# SBT3.13, Subtilisin-like protease SBT3.13 in Arabidopsis thaliana

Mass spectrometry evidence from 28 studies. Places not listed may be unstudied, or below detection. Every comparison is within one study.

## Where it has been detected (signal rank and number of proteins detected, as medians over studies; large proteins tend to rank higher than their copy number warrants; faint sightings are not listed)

  leaf [rank 1200 of 2900 (6 studies, 320 to 2200)]
  seedling [rank 2000 of 5400 (5 studies, 1200 to 3100)]
  shoot [rank 2000 of 4400 (5 studies, 1500 to 2500)]
  whole plant [rank 2400 of 4300 (3 studies, 1800 to 2900)]
  seed [rank 5000 of 7800 (1 study)]

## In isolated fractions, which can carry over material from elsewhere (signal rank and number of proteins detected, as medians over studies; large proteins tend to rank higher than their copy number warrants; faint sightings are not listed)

  inflorescence, nuclei-enriched extract [rank 39 of 3200 (1 study)]
  leaf, cell wall [rank 72 of 2300 (1 study)]
  rosette, apoplast [rank 120 of 820 (1 study)]

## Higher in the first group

  YFP-AFP2 overexpression vs dwa1 dwa2 double mutant, both in dwa1 dwa2 background [dry seeds of Arabidopsis thaliana]: quantified only in YFP-AFP2 dwa1 dwa2 (n=3)
  cycloheximide (24 h) vs no cycloheximide (24 h), wild type [15-day-old Arabidopsis thaliana Col-0 seedlings grown on MS agar with 1% sucrose]: 7.1x (n=5)

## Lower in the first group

  combined high light and chilling stress (72 h) vs control conditions, in Col-0 [rosette leaves of Arabidopsis thaliana Col-0 plants]: 2x (n=3)
  ciaf1-1 mutant vs wild type Col-0 [leaves of mature rosette of Arabidopsis thaliana]: 1.5x (n=2)
  pNHP2 line vs wild type [leaves of 28-day-old Arabidopsis thaliana plants]: 1.6x (n=3)
  cold acclimation vs non-acclimated [apoplastic cell wall-associated proteins extracted with CaCl2 from rosettes of Arabidopsis thaliana accession Col-0]: 1.8x (n=4)
  imbibed (48 h) vs after-ripened seeds, monosomal fraction [seeds of Arabidopsis thaliana accession Col-0]: 2.1x (n=3)
  gun1-101 clpc1 double mutant (20 days) vs wild type (11 days) [seedlings of Arabidopsis thaliana Col-0]: 2.4x (n=3)
  proUBQ10::sfGFP-MfnG (OMY-producing) vs wild type [shoots of 14-day-old Arabidopsis thaliana seedlings grown on MS Gelzan plates]: 4x (n=3)
  nitrogen starvation vs control with nitrogen, in atg5 knockout [Arabidopsis thaliana plants]: 2.3x (n=4)
  nitrogen starvation vs control with nitrogen, in atg8 nine-gene mutant [Arabidopsis thaliana plants]: quantified only in atg8 control (n=4)